**RAB3IP – RAB3A interacting protein in Chlorocebus sabaeus**

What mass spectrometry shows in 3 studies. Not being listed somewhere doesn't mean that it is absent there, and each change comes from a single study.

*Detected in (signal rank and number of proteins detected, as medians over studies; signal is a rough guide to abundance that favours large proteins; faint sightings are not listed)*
Vero E6 cells — #2300 of 5100 (2 studies, 2100 to 2500)
Vero E6 cells (Chlorocebus sabaeus with Severe acute respiratory syndrome coronavirus 2) — #2700 of 5200 (2 studies, 2500 to 2900)
COS-7 cells — #5300 of 7900 (1 study)